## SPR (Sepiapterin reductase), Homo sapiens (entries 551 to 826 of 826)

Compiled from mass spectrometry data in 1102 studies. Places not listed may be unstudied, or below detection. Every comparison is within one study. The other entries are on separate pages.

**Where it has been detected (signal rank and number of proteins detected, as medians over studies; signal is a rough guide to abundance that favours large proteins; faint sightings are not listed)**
  MO3.13 cells [rank 2200 of 3200 (1 study)]
  IGROV1 cells [rank 2800 of 5200 (1 study)]
  PNT1A cells [rank 2900 of 5300 (1 study)]
  SCC13 cells [rank 2600 of 4400 (1 study)]
  T-ALL cells [rank 3400 of 7500 (1 study)]
  Purkinje cells [rank 2300 of 3400 (1 study)]
  occipital cortex [rank 2500 of 3800 (1 study)]
  451Lu cells [rank 2500 of 4000 (1 study)]
  cholangiocytes [rank 3500 of 7500 (1 study)]
  D283 Med cells [rank 3900 of 9600 (1 study)]
  bone marrow mesenchymal stem cells [rank 2500 of 4000 (3 studies, 520 to 3200)]
  Ramos cells [rank 3300 of 6700 (2 studies, 2300 to 4200)]
  PEO1 cells [rank 3200 of 6300 (1 study)]
  hESC-derived organoids [rank 3400 of 7200 (1 study)]
  HGEK-16 gingival keratinocytes (Homo sapiens with Aggregatibacter aphrophilus with Aggregatibacter actinomycetemcomitans) [rank 2300 of 3300 (1 study)]
  Flp-In 293 cells [rank 3500 of 7700 (1 study)]
  oral squamous cell carcinoma [rank 2700 of 4600 (1 study)]
  trophectoderm-like cells [rank 3800 of 8600 (1 study)]
  KG-1a cells [rank 3100 of 6000 (1 study)]
  JJN-3 cells [rank 3700 of 8400 (1 study)]
  head and neck squamous cell carcinoma tumor [rank 3900 of 9200 (1 study)]
  urothelial tumoroids [rank 2500 of 3800 (1 study)]
  ChiPS4 cells [rank 2600 of 3900 (1 study)]
  skin [rank 2900 of 5000 (4 studies, 1800 to 3400)]
  iPSC-derived cardiomyocytes [rank 3400 of 6500 (3 studies, 2100 to 6700)]
  TEX cells [rank 3400 of 6800 (1 study)]
  OVCAR-8 cells [rank 3300 of 6300 (2 studies, 2500 to 4100)]
  medulloblastoma [rank 3700 of 7700 (2 studies, 3600 to 3800)]
  bronchial epithelial cells [rank 2800 of 4600 (2 studies, 2000 to 3700)]
  medulloblastoma tumor [rank 3800 of 8300 (1 study)]
  WaGa cells (Homo sapiens with Merkel cell polyomavirus) [rank 2700 of 4200 (1 study)]
  IMR-90 cells [rank 3700 of 7500 (1 study)]
  cerebral cortex [rank 3200 of 5600 (3 studies, 2700 to 3400)]
  urothelial tumor cells [rank 2600 of 3700 (1 study)]
  limbal epithelial stem cells [rank 2800 of 4100 (1 study)]
  cardiac organoids [rank 3500 of 6600 (1 study)]
  myotubes [rank 3000 of 4800 (1 study)]
  NIH:OVCAR-3 cells [rank 3000 of 4900 (1 study)]
  choroid plexus organoids [rank 3400 of 6300 (1 study)]
  OV231 cells [rank 3700 of 7200 (1 study)]
  UT-7 cells [rank 3400 of 5900 (1 study)]
  SK-MEL-239 cells [rank 3000 of 4700 (1 study)]
  A673 cells [rank 3400 of 5900 (2 studies, 3100 to 3700)]
  skull [rank 3200 of 5100 (1 study)]
  pelvis bone marrow [rank 3300 of 5500 (1 study)]
  RS4;11 cells [rank 3400 of 5800 (1 study)]
  temporal cortex [rank 3300 of 5300 (1 study)]
  iPSC-derived astrocytes [rank 3800 of 6800 (4 studies, 2400 to 4300)]
  SET-2 cells [rank 3500 of 5900 (1 study)]
  BJ-5ta cells [rank 3700 of 6400 (1 study)]
  fibroblasts (Homo sapiens with Human betaherpesvirus 5) [rank 3800 of 6900 (1 study)]
  KURAMOCHI cells [rank 3300 of 5100 (1 study)]
  embryonic stem cells [rank 4000 of 7200 (3 studies, 3400 to 5000)]
  N/TERT-1 keratinocytes [rank 3900 of 6900 (1 study)]
  tonsil [rank 3400 of 5000 (1 study)]
  induced hepatocytes [rank 3700 of 5900 (1 study)]
  RPMI-8226 cells [rank 3800 of 6200 (2 studies, 2400 to 5200)]
  vertebra [rank 3700 of 5700 (1 study)]
  neural progenitor cells [rank 3700 of 5700 (1 study)]
  1BR3-hTERT cells [rank 4300 of 7400 (1 study)]
  peripheral blood leukemia cells [rank 3900 of 5800 (1 study)]
  GSC456 glioblastoma stem cells [rank 4300 of 7000 (1 study)]
  double-positive cells [rank 3900 of 5800 (1 study)]
  pleura [rank 3900 of 5500 (1 study)]
  leukemic stem/progenitor cells [rank 4600 of 7800 (1 study)]
  DKFZ-BT66 cells [rank 3900 of 5700 (1 study)]
  U1 cells (Homo sapiens with Human immunodeficiency virus 1) [rank 4200 of 6400 (1 study)]
  mobilized peripheral blood CD34+ cells [rank 5000 of 8300 (1 study)]
  Mast97 cells [rank 5200 of 8700 (1 study)]
  fibroblasts [rank 4800 of 7300 (3 studies, 3500 to 4800)]
  cerebral organoids [rank 5000 of 7700 (2 studies, 4900 to 5000)]
  fibroblasts (Homo sapiens with Murine respirovirus) [rank 4900 of 7300 (1 study)]
  iPSC-derived cardiac cells [rank 4800 of 6800 (1 study)]
  iPSC-derived dopaminergic neurons [rank 5400 of 8800 (1 study)]
  KCNR cells [rank 5400 of 8700 (1 study)]
  induced pluripotent stem cells [rank 5200 of 7800 (5 studies, 4200 to 5200)]
  BE(2)-C cells [rank 5200 of 7400 (1 study)]
  MAST109 cells [rank 5600 of 8700 (1 study)]
  embryoid bodies [rank 6100 of 9500 (1 study)]
  iPSC-derived neurons [rank 5600 of 8200 (2 studies, 5600 to 5700)]

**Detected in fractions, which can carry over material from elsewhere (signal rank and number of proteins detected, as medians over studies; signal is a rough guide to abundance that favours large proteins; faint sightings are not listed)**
  liver, mitochondria [rank 70 of 520 (1 study)]
  U2OS cells, mitochondrial membranes [rank 360 of 3600 (1 study)]
  MIA PaCa-2 cells, soluble fraction [rank 320 of 2000 (1 study)]
  MHCC97L cells, extracellular vesicles [rank 330 of 1500 (1 study)]
  MHCCLM3 cells, extracellular vesicles [rank 390 of 1500 (1 study)]
  HCT116 cells, nucleus [rank 870 of 4700 (1 study)]
  HEK293T cells, mitochondria [rank 700 of 2900 (1 study)]
  U2OS cells, mitochondria-enriched membranes [rank 820 of 3900 (1 study)]
  seminal plasma, extracellular vesicles [rank 620 of 2200 (1 study)]
  HCT116 cells, membranes [rank 660 of 2400 (1 study)]
  MDA-MB-231 cells, cytosol [rank 890 of 4200 (1 study)]
  K562 cells, mitochondria [rank 770 of 3100 (1 study)]
  liver, low-speed pellet [rank 910 of 3600 (1 study)]
  HCT116 cells, cytoplasm [rank 830 of 3000 (2 studies, 740 to 920)]
  LS1034 cells, culture medium [rank 1200 of 5700 (1 study)]
  A549 cells, late endosomes (Homo sapiens with Influenza A virus) [rank 1300 of 7200 (1 study)]
  spinal cord, synaptoneurosomes [rank 1300 of 5500 (1 study)]
  Jurkat cells, extracellular vesicles [rank 1100 of 3600 (1 study)]
  glioblastoma cells, mitochondria-associated membranes [rank 1600 of 7500 (1 study)]
  engineered vascular tissue, soluble extract [rank 1700 of 8100 (1 study)]
  MDA-MB-231 cells, membranes [rank 1300 of 4300 (1 study)]
  foreskin fibroblasts, cytoplasm [rank 1600 of 5900 (1 study)]
  A549 cells, early endosomes (Homo sapiens with Influenza A virus) [rank 1900 of 7400 (1 study)]

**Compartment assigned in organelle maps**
  cytosol [U2OS cells, SGBS adipocytes, SGBS preadipocytes, THP-1 cells, A549 cells]
  mitochondrion (UniProt gives cytoplasm) [MRC-5 cells, fibroblasts, HEK293 cells]

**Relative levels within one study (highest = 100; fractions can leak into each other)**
  large intestine cancer cell lines 100, biliary tract cancer cell lines 97, stomach cancer cell lines 84, prostate cancer cell lines 82, down to urinary tract cancer cells 30
  SK-BR-3 cells 100, MCF7 cells 79, LCC2 cells 73, HCC1569 cells 67, down to BT-549 cells 30
  MCF7 cells 100, T47D cells 69, HCC1419 cells 68, SUM149PT cells 60, down to HCC38 cells 42
  hepatocytes 100, hepatic stellate cells 11, Kupffer cells 7, liver sinusoidal endothelial cells 5
  foreskin fibroblasts 100, induced pluripotent stem cells 51, embryoid bodies 30
  RKO cells 100, HT-29 cells 46, induced pluripotent stem cells 15
  foreskin fibroblasts 100, embryonic stem cells 50, embryoid bodies 50
  A-498 cells 100, Caki-2 cells 96, ACHN cells 95, ECRF24 cells 45, down to Caki-1 cells 43
  OCI-AML5 cells 100, ML-2 cells 87, HEL92.1.7 cells 85, OCI-AML3 cells 82, down to Mono-Mac-6 cells 6
  SK-MEL-3 cells 100, SH-4 cells 91, G-361 cells 79, SK-MEL-1 cells 35, down to RPMI-7951 cells 20
  NALM-6 cells 100, NALM-16 cells 78, A3 cells 70, MOLT-16 cells 64, down to COG-LL-394h cells 3
  TT cells 100, COR-L24 cells 58, KYSE-270 cells 53, SU.86.86 cells 23
  MKN cells 100, NUGC cells 92, HFE cells 23
  HUVEC 100, iPSC-derived endothelial cells 35, induced pluripotent stem cells 5
  CAL-33 cells 100, SK-N-AS cells 61, HEK293T cells 48, Jurkat cells 39
  adipocytes 100, white adipose tissue 56, stromal vascular fraction 38
  HCT116 cells 100, U2OS cells 91, HEK293T cells 42, RPE1 cells 29
  HuH-1 cells 100, PLC/PRF/5 cells 83, HLE cells 70, Hep3B cells 69, down to PH5CH hepatocytes 22
  NCI-H2030 cells 100, MCF7 cells 68, A431 cells 50, SK-MEL-2 cells 47, down to K562 cells 18
  AsPC-1 cells 100, MIA PaCa-2 cells 78, PANC-1 cells 63, Panc 10.05 cells 47, down to SW1990 cells 15
  HepG2 cells 100, A549 cells 99, RKO cells 38, MCF7 cells 17, down to K562 cells 5
  HuH-1 cells 100, PLC/PRF/5 cells 82, HLE cells 69, Hep3B cells 68, down to PH5CH cells 21
  OVSAHO cells 100, CaOV3 cells 58, ES-2 cells 58, SK-OV-3 cells 49, down to KURAMOCHI cells 26
  gastric tumor tissue 100, gastric tumor stroma 53, gastric tumor tissue immune cells 19
  K562 cells 100, MOLM-16 cells 84, NOMO-1 cells 31
  MDA-MB-231 cells 100, MCF10A cells 98, BT-549 cells 39
  fractions of MDA-MB-231 cells: motile vesicles 100, blebbisomes 73, large extracellular vesicles 44, small extracellular vesicles 31

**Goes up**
  22Rv1 prostate cancer cells vs benign RWPE-1 cells, both in MEM — human 22Rv1 prostate cancer cells vs human RWPE-1 benign prostate epithelial cells — 2.6-fold (n=3)
  Entamoeba histolytica infection vs uninfected — 3D intestinal tissue model of human colon — 2-fold (n=3)
  osteogenic induction for 14 days vs growth medium (day 0), control shRNA cells — human ASC/TERT1 adipose-derived mesenchymal stem cells carrying a control shRNA vector — 1.6-fold (n=3)
  EBV infection (2 days) vs uninfected — primary B cells isolated from human peripheral blood and cultured — 4.6-fold (n=3)
  EBV infection (4 days) vs uninfected — primary B cells isolated from human peripheral blood and cultured — 13-fold (n=3)
  EBV infection (7 days) vs uninfected — primary B cells isolated from human peripheral blood and cultured — 13-fold (n=3)
  EBV infection (14 days) vs uninfected — primary B cells isolated from human peripheral blood and cultured — 12-fold (n=3)
  EBV infection (28 days) vs uninfected — primary B cells isolated from human peripheral blood and cultured — 13-fold (n=3)
  SARS-CoV-2 infection (24 h) vs mock — human Calu-3 cells — 1.4-fold (n=3)
  doxycycline-induced EWSR1-ERG knockdown vs untreated — human CHLA-25 Ewing sarcoma cells with doxycycline-inducible EWSR1-ERG shRNA — 1.7-fold (n=3)
  cortical organoids (IDMA medium) vs undifferentiated iPSCs — 10-week cortical organoids differentiated from human induced pluripotent stem cells vs human induced pluripotent stem cells (UCLiOO017-A-1 line) — 1.7-fold (n=3)
  STM METTL3 inhibitor vs DMSO — cultured human cells — 1.3-fold (n=4)
  conversion into adipocyte-like cells vs non-converted fibroblasts — normal human dermal fibroblasts cultured in vitro — 2-fold (n=6)
  30 days of differentiation vs undifferentiated stem cells — human neocortex-derived neuroepithelial stem cell cultures — 1.8-fold (n=3)
  60 days of differentiation vs undifferentiated stem cells — human neocortex-derived neuroepithelial stem cell cultures — 2.7-fold (n=3)
  90 days of differentiation vs undifferentiated stem cells — human neocortex-derived neuroepithelial stem cell cultures — 3.6-fold (n=3)
  120 days of differentiation vs undifferentiated stem cells — human neocortex-derived neuroepithelial stem cell cultures — 3.2-fold (n=2)
  rosiglitazone vs solvent control — adipocytes differentiated in culture from stromal vascular fraction cells of human subcutaneous adipose tissue — 3.6-fold (n=7)
  embryoid body differentiation vs undifferentiated stem cells — embryoid bodies differentiated from human HS980 embryonic stem cells vs human HS980 embryonic stem cells — 1.4-fold (n=3)
  Barrett's esophagus vs normal esophagus — esophageal biopsies from humans — 2.1-fold (n=5)
  doxycycline-induced EWSR1-ERG knockdown vs untreated — human EW-3 Ewing sarcoma cells with doxycycline-inducible EWSR1-ERG shRNA — 1.5-fold (n=3)
  YRDC knockdown vs control knockdown, both in high threonine medium — human GSC456 glioblastoma stem cells — 1.5-fold (n=4)
  gefitinib-resistant HCC827/GR vs parental HCC827 — human HCC827 lung adenocarcinoma cells — 2.8-fold (n=3)
  MRPS27 knockout vs wild type — human HEK293 cells — 2-fold (n=4)
  MRPS31 knockout vs wild type — human HEK293 cells — 2.2-fold (n=4)
  SDHA knockout vs control — human HEK293 cells — 1.7-fold (n=3)
  hypoxia (1% O2, 1 week) vs normoxia (21% O2) — human HEK293 wild-type cells — 1.8-fold (n=3)
  chronic heat stress 39 °C for 4 days vs 37 °C, wild type — human HEK293T cells — 1.6-fold (n=3)
  chronic heat stress 39 °C for 4 days vs 37 °C, Hsp90α knockout — human HEK293T cells — 2.2-fold (n=3)
  HNF4A DNA-binding domain deletion vs wild type, at day 9 — hepatic progenitor cells (day 9 of differentiation) derived from human embryonic stem cells — 1.9-fold (n=4)
  HNF4A SUMO consensus motif mutant (K365R, D367A) vs wild type, at day 9 — hepatic progenitor cells (day 9 of differentiation) derived from human embryonic stem cells — 2-fold (n=4)
  venetoclax-azacitidine resistant subline vs parental — human HL-60 acute myeloid leukemia cells — 1.5-fold (n=4)
  elesclomol with CuCl2 vs vehicle (DMSO) — human HT-1080 fibrosarcoma cells — 1.7-fold (n=3)
  ionizing radiation-induced senescence vs proliferating cells — human hTERT RPE-1 retinal pigment epithelial cells — 2.4-fold (n=4)
  SARS-CoV infection (48 h) vs mock — human Huh7 hepatoma cells — 1.5-fold (n=3)
  5 uM alpha-amanitin (24 h) vs DMSO control — secretome (conditioned medium) of human Huh-7 cells — 1.4-fold (n=2)
  replicative senescent vs proliferative — NP-40-insoluble fraction of human IMR90 lung fibroblasts — 1.8-fold (n=4)
  replicative senescent vs proliferative, both ATP-supplemented — NP-40-insoluble fraction of human IMR90 lung fibroblasts — 1.8-fold (n=4)
  replicative senescent vs proliferative, both ATP-supplemented — NP-40-soluble fraction of human IMR90 lung fibroblasts — 1.6-fold (n=4)
  Inflachromene (5 days) vs untreated — proliferative early-passage human IMR90 lung fibroblasts — 1.8-fold (n=3)
  replicative senescence vs proliferative cells — human IMR90 lung fibroblasts — 1.6-fold (n=4)
  day 8 vs day 0 of neuronal differentiation — H9 human embryonic stem cells differentiating into induced neurons by NGN2 induction — 1.5-fold (n=2)
  day 10 vs day 0 of neuronal differentiation — H9 human embryonic stem cells differentiating into induced neurons by NGN2 induction — 1.6-fold (n=2)
  day 12 vs day 0 of neuronal differentiation — H9 human embryonic stem cells differentiating into induced neurons by NGN2 induction — 1.5-fold (n=2)
  day 7 of neuronal induction vs undifferentiated iPSCs — human iPSC-derived cells carrying doxycycline-inducible NGN2, cultured feeder-free — 1.6-fold (n=3)
  day 14 of neuronal induction vs undifferentiated iPSCs — human iPSC-derived cells carrying doxycycline-inducible NGN2, cultured feeder-free — 2-fold (n=3)
  day 60 vs day 5 of maturation, wild type — human iPSC-derived cardiomyocytes — 3.3-fold (n=3)
  day 60 vs day 5 of maturation, cTnC D65A mutant — human iPSC-derived cardiomyocytes — 4.5-fold (n=3)
  iPSC-derived endothelial cells (day 21) vs undifferentiated iPSCs — human iPSC-derived endothelial cells vs human induced pluripotent stem cells — 7.1-fold (n=3)
  day 17 of differentiation vs day 0 — human induced pluripotent stem cells differentiated into keratinocytes in culture — 1.7-fold (n=5)
  day 4 of differentiation vs day 0 iPSCs — human Ff-I01 iPSCs differentiated into hepatocyte-like cells in 2D culture — 1.4-fold (n=2)
  day 7 of differentiation vs day 0 iPSCs — human Ff-I01 iPSCs differentiated into hepatocyte-like cells in 2D culture — 1.7-fold (n=3)
  day 9 of differentiation vs day 0 iPSCs — human Ff-I01 iPSCs differentiated into hepatocyte-like cells in 2D culture — 1.9-fold (n=3)
  day 11 of differentiation vs day 0 iPSCs — human Ff-I01 iPSCs differentiated into hepatocyte-like cells in 2D culture — 1.7-fold (n=3); this study has 3 more such comparisons
  basal-out suspension culture vs Matrigel culture, both in differentiation medium for 6 days — human jejunal enteroids derived from adult stem cells — 1.7-fold (n=4)
  apical-out suspension culture vs Matrigel culture, both in differentiation medium for 6 days — human jejunal enteroids derived from adult stem cells — 1.6-fold (n=4)
  differentiation day 2 (48 h) vs proliferating myoblasts (day -1) — immortalized human KM155C25 skeletal muscle satellite cells — 1.3-fold (n=3)
  apalutamide-resistant vs parental — human LNCaP prostate cancer cells grown as 3D organoids in matrix — 1.5-fold (n=4)
  LNCaP prostate cancer cells vs benign RWPE-1 cells, both in MEM — human LNCaP prostate cancer cells vs human RWPE-1 benign prostate epithelial cells — 1.9-fold (n=3)
  palbociclib (7 days) vs DMSO, in serum-containing medium — human MDA-MB-231 breast cancer cells — 1.6-fold (n=2)
  palbociclib (7 days) vs DMSO, serum-free medium for the last 24 h — human MDA-MB-231 breast cancer cells — 1.6-fold (n=3)
  palbociclib (7 days) vs DMSO — serum-free culture medium of human MDA-MB-231 breast cancer cells — 1.3-fold (n=3)
  radioresistant vs parental (radiosensitive) — human MDA-MB-231 triple-negative breast cancer cells — 2-fold (n=3)
  pomalidomide (24 h) vs DMSO — human MM.1S multiple myeloma cells — 1.4-fold (n=2)
  YKL-06-102 (24 h) vs DMSO — human MM.1S multiple myeloma cells — 1.4-fold (n=2)
  M1 polarization (LPS + IFN-gamma) vs M2 polarization (IL-4 + IL-13) — in vitro polarized macrophages derived from blood monocytes of healthy donors — 1.8-fold (n=3)
  day 59 duct-like organoids vs day 13 pancreatic progenitors — pancreatic cells differentiated in vitro from human embryonic stem cell line HUES8 — 1.6-fold (n=3)
  PC3 prostate cancer cells vs benign RWPE-1 cells, both in MEM — human PC3 prostate cancer cells vs human RWPE-1 benign prostate epithelial cells — 1.7-fold (n=3)
  ZNF217 knockout vs wild type — human RC-K8 lymphoma cell clones — 1.5-fold (n=4)
  STAU1 knockdown vs control — human RD embryonal rhabdomyosarcoma cells — 1.7-fold (n=3)
  day 18 vs day 0 of neuronal induction, 2D culture — human ReNcell neural stem cells differentiated into neurons — 1.5-fold (n=2)
  palbociclib 6 days vs 2 days — human RPE1 cells arrested in G1 with palbociclib — 1.3-fold (n=3)
  palbociclib alone (enlarged) vs palbociclib plus Torin1 for 6 days — human RPE1 cells arrested in G1 with palbociclib — 1.7-fold (n=3)
  enlarged cells vs contact-inhibited cells, both in palbociclib for 6 days — human RPE1 cells arrested in G1 with palbociclib — 1.4-fold (n=3)
  heterozygous USP7 knockout vs wild type, undifferentiated — human SH-SY5Y neuroblastoma cells — 1.8-fold (n=3)
  FT671 vs DMSO, undifferentiated — human SH-SY5Y neuroblastoma cells — 2.7-fold (n=3)
  2 days after wounding vs 1 day after wounding — full-thickness skin biopsies from leg wounds of healthy older adults — 1.3-fold (n=14)
  500 nM decitabine vs untreated — human SKOV3-IP1 ovarian cancer cells — 1.5-fold (n=3)
  MZ1-resistant vs parental — human SUM159 breast cancer cells — 1.6-fold (n=4)
  semantic dementia vs non-demented controls — laser-microdissected grey matter of temporal cortex from human post-mortem brain — 1.8-fold (n=22)
  early-onset Alzheimer's disease vs age-matched cognitively unimpaired younger controls — post-mortem middle temporal lobe grey matter from human donors — 1.6-fold (n=11)
  PMA-differentiated M0 macrophages vs undifferentiated THP-1 monocytes — PMA-differentiated human THP-1 macrophages vs human THP-1 cells — 2.7-fold (n=3)
  H-RAS G12V transformation vs hTERT/SV40 immortalized cells — human TIG-3 diploid fibroblast lines — 1.6-fold (n=3)
  39 °C vs 37 °C in non-silencing control cells — human U-2 OS osteosarcoma cells — 1.6-fold (n=4)
  TA shRNA knockdown vs no knockdown, both with doxycycline for 9 days — human WaGa Merkel cell carcinoma cells — 1.7-fold (n=3)
  TA shRNA knockdown vs wild type (10 days) — human WaGa Merkel cell carcinoma cells — 1.9-fold (n=3)
  etoposide-resistant WERI-ETOR vs parental WERI-RB1 — human WERI-RB1 retinoblastoma cells — 2.1-fold (n=5)

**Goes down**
  BT-549 triple-negative breast cancer cells vs non-tumorigenic MCF-10A cells — human BT-549 breast cancer cells vs human MCF-10A breast epithelial cells — 2.5-fold (n=9)
  3D culture vs 2D culture — human C3A hepatocellular carcinoma cells — 1.8-fold (n=3)
  embryoid bodies vs iPSCs — embryoid bodies differentiated from human hi12 iPSCs vs human hi12 induced pluripotent stem cells — 1.7-fold (n=3)
  NDUFS2 knockout vs wild type — human HEK293T cells — 1.9-fold (n=3)
  HNF4A DNA-binding domain deletion vs wild type, at day 16 — immature hepatocytes (day 16 of differentiation) derived from human embryonic stem cells — 1.9-fold (n=4)
  MG132 (from 2 h after infection) vs no MG132, in vaccinia virus infection at 12 h — human HFFF-TERT fibroblasts — 1.3-fold (n=3)
  miR-940 overexpression vs control pre-miR transfection — human HT-1080 fibrosarcoma cells — 2.1-fold (n=4)
  day 7 vs day 0 of differentiation — human imBMEP-A immortalized bone marrow erythroid progenitor cells — 2.6-fold (n=8)
  iPSC 201B7 vs parental dermal fibroblasts — human induced pluripotent stem cells 201B7 vs human dermal fibroblasts HDF1388 in culture — 3.7-fold (n=3)
  aneurysm tissue without thrombus vs control aorta — infrarenal abdominal aorta tissue from human adults — 2.4-fold (n=5)
  chronic BRAF-inhibitor resistant vs parental, both DMSO-treated — human K029A melanoma cells — 1.6-fold (n=3)
  lymphocyte-rich hepatocellular carcinoma vs adjacent normal tissue — formalin-fixed paraffin-embedded liver tissue from patients with hepatocellular carcinoma — 2.1-fold (n=13)
  CL1-5 cell line vs CL1-0 cell line — membrane proteins from human lung adenocarcinoma cell lines — 2.5-fold (n=3)
  large cell neuroendocrine carcinoma vs adenocarcinoma — early-stage non-small cell lung cancer tumours — 1.7-fold (n=10)
  pancreatoblastoma vs normal — formalin-fixed paraffin-embedded pancreas tissue from people — 2.5-fold (n=9)
  pancreatic ductal adenocarcinoma vs normal — formalin-fixed paraffin-embedded pancreas tissue from people — 2.1-fold (n=9)
  10 µM TBBPA vs DMSO (8 days) — in vitro differentiated human SGBS adipocytes — 1.5-fold (n=4)
  periprosthetic joint infection vs non-infectious arthroplasty failure — sonicate fluid from arthroplasty components removed at revision surgery from people — 2.7-fold (n=24)
  1 µM L41 (72 h) vs untreated — human U251 glioblastoma cells — 1.8-fold (n=3)
  10 µM L41 (72 h) vs untreated — human U251 glioblastoma cells — 3.3-fold (n=3)
  32 °C vs 37 °C in non-silencing control cells — human U-2 OS osteosarcoma cells — 1.7-fold (n=4)
  32 °C vs 37 °C in CPSF6 knockdown cells — human U-2 OS osteosarcoma cells — 1.5-fold (n=4)
  fibroid vs myometrium — uterine fibroid tissue from women undergoing surgery vs uterine myometrium tissue from women undergoing surgery for uterine fibroids — 1.5-fold (n=39)

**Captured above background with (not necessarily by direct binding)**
  TLR7 probe vs IgG control — streptavidin pull-downs of cell-surface proximity-labelled human MEL562 melanoma cells — 48-fold (n=3)

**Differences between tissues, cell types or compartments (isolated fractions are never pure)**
  late vs early endosomes, infected without amphotericin B — Homo sapiens A549 cells — 1.6-fold higher (n=3)
  primary adipocytes vs stromal vascular fraction — Homo sapiens — 2.6-fold higher (n=7)
  supermeres vs extracellular vesicle pellet, 3D culture — conditioned medium of human DiFi colorectal cancer cells — 3.2-fold lower (n=3)
  FOXJ1-positive vs FOXJ1-negative epithelium — laser-microdissected epithelial cells from human fallopian tube lesions and high-grade serous carcinoma — 1.9-fold higher (n=25)
  fibroblastic foci vs IPF alveoli — laser-capture microdissected formalin-fixed lung tissue from humans — 3.4-fold lower (n=12)
  fibroblasts vs iPSCs — Homo sapiens — 1.9-fold higher (n=3)
  foreskin fibroblasts vs H9 embryonic stem cells — Homo sapiens — 2-fold higher (n=3)
  foreskin fibroblasts vs HS980 embryonic stem cells — Homo sapiens — 1.5-fold higher (n=3)
  nuclear vs cytoplasmic fraction, mock-infected — Homo sapiens foreskin fibroblasts — 18-fold lower (n=3)
  immortalized HCMEC/D3 cells vs primary HBMVEC — Homo sapiens — 1.5-fold lower (n=3)
  nuclear fraction vs cytoplasmic fraction — Homo sapiens HEK293F cells — 6.5-fold lower (n=4)
  hepatic stellate cells vs hepatocytes — Homo sapiens — 8.8-fold lower (n=3)
  HepG2 cells vs PH5CH hepatocytes — Homo sapiens — 2.6-fold higher (n=3)
  HLE cells vs PH5CH hepatocytes — Homo sapiens — 2.5-fold higher (n=3)
  HT-29 cells vs iPSCs — Homo sapiens — 2.9-fold higher (n=3)
  Huh-7 Lunet hepatoma cells vs HEK293 cells — Homo sapiens — 2.8-fold higher (n=4)
  HUVECs vs iPSCs — Homo sapiens — 20-fold higher (n=3)
  hiPS cells vs HEK293 cells, both carrying inducible KRAB-dCas9 — Homo sapiens — 4.7-fold lower (n=3)
  KURAMOCHI vs OVSAHO cells — Homo sapiens — 3.9-fold lower (n=6)
  KURAMOCHI vs CAOV3 cells — Homo sapiens — 2.3-fold lower (n=6)
  liver sinusoidal endothelial cells vs hepatocytes — Homo sapiens — 19-fold lower (n=3)
  MCF-7 vs HEK293 cells — Homo sapiens — 4.1-fold higher (n=3)
  MoVes vs small EVs — extracellular vesicles from human MDA-MB-231 breast cancer cells — 3.3-fold higher (n=3)
  hSYN1::dTomato+ neurons vs SOX2::EGFP+ progenitors at day 60 — Homo sapiens — 1.9-fold lower (n=3)
  islets vs exocrine tissue, non-pregnant — Homo sapiens — 1.6-fold lower (n=6)
  PC3 vs 22RV1 cells, both vehicle controls in full medium — Homo sapiens — 3.2-fold lower (n=2)
  RKO cells vs iPSCs — Homo sapiens — 6.3-fold higher (n=3)
  fibroblast-like synoviocytes vs mesenchymal stromal cells — Homo sapiens — 2-fold higher (n=5)
  visceral vs subcutaneous adipose tissue — Homo sapiens — 2.1-fold higher (n=32)

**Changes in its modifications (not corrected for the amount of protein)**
  K230 acetylation (P35270): HDAC3 knockout with catalytically inactive HDAC3 vs wild type — human HAP1 cells — 1.9-fold lower (n=3)
  K235 acetylation (P35270): HDAC3 knockout with catalytically inactive HDAC3 vs wild type — human HAP1 cells — 1.5-fold lower (n=3)
  S103 phosphorylation (P35270): MRTX1257 (24 h) vs DMSO — human MIA PaCa-2 pancreatic cancer cells — 1.4-fold higher (n=4)
  S213 phosphorylation (P35270): DYRK1B-SFB overexpression (doxycycline, 36 h) vs DYRK1B control line — human RPE1 epithelial cells — 1.3-fold higher (n=2)